Title: ZMO1300, Uncharacterized protein in Zymomonas mobilis

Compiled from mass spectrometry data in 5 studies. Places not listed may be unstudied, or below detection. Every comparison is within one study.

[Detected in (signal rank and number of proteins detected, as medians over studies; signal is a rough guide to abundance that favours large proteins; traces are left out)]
• cultured cells [#300 of 1500 (5 studies, 220 to 340)]

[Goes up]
• extracellular fraction (culture supernatant) of Zymomonas mobilis ZM4 expressing Caulobacter crescentus glycosyl hydrolase GH3 | sucrose-adapted growth vs glucose growth | 1.6-fold (n=3)

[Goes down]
• cell pellets of Zymomonas mobilis ZM4 expressing Caulobacter crescentus glycosyl hydrolase GH3 | cellobiose-adapted growth vs glucose growth | 1.8-fold (n=3)
• Zymomonas mobilis ZM4 cultures grown anaerobically | 100% hydrolysate vs minimal medium | 1.6-fold (n=3)